== Gallus gallus POU2F1 (POU domain, class 2, transcription factor 1) [P15143] ==

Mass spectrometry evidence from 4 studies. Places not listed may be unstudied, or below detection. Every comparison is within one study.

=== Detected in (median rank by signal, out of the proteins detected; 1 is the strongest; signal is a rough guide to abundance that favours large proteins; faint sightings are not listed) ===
• midbrain: rank 2300 of 5800 (1 study)
• DT40 cells: rank 2700 of 6100 (1 study)
• chondrogenic micromass culture: rank 3500 of 5900 (1 study)

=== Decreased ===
• chondrogenic micromass cultures from chicken embryonic limb bud chondroprogenitor cells; day 15 vs day 1 of chondrogenic culture: 3.7× (n=3)
• chondrogenic micromass cultures from chicken embryonic limb bud chondroprogenitor cells; day 6 vs day 1 of chondrogenic culture: 4.4× (n=3)

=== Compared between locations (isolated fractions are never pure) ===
• Gallus gallus embryo cells; migrasomes (collagen) vs cell body: 2× lower (n=3)
• Gallus gallus embryo cells; migrasomes (trypsin) vs cell body: 2.1× lower (n=2)